== Vibrio cholerae rplI (Large ribosomal subunit protein bL9) ==

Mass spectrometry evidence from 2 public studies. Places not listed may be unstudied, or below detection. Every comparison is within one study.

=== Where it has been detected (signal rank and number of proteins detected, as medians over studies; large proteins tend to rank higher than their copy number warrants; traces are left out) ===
- cultured cells  #23 of 2200 (1 study)

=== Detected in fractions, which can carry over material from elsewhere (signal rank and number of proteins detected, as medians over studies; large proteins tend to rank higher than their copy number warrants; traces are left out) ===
- cultured cells, membranes  #210 of 1700 (1 study)

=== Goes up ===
- Vibrio cholerae cells | luxO and hapR double knockout vs luxO knockout | 1.6x (n=4)

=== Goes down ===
- Vibrio cholerae cells | rpoN knockout vs wild type | 1.6x (n=4)
- Vibrio cholerae cells | luxO knockout vs wild type | 1.6x (n=4)